CELE_K09E9.3 (Uncharacterized protein) in Caenorhabditis elegans [Q93879]

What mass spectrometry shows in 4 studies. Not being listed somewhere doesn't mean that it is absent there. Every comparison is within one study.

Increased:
- UV-B (60 mJ/cm2, 6 h) vs mock treatment, in whole L1 larvae of Caenorhabditis elegans lin-52(n771) mutants: 1.7-fold (n=5)
- day 6 vs day 0, wild type, in insoluble protein aggregates from Caenorhabditis elegans: quantified only in wt D6 (n=3)
- ufd-3 mutant vs wild type, in whole Caenorhabditis elegans worms: 1.9-fold (n=3)
- adult day 12 vs adult day 2, both control RNAi, in whole adult Caenorhabditis elegans worms fed E. coli HT115: quantified only in control day 12 (n=5)

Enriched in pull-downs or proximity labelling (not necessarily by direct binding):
- UFD-3 TurboID pull-down vs no TurboID control, in streptavidin pull-downs from Caenorhabditis elegans worms: quantified only in UFD-3 TurboID (n=3)